Glycine max Long-chain-fatty-acid--CoA ligase (LOC100301904) [I1NGC4]

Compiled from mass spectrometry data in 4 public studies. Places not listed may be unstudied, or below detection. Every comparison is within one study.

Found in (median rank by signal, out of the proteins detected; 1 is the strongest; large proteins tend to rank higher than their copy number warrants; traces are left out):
• root — no. 990 of 5500 (1 study)
• leaf — no. 1700 of 7200 (1 study)
• seed — no. 2300 of 3500 (1 study)
• alternative protein food — no. 2900 of 4300 (1 study)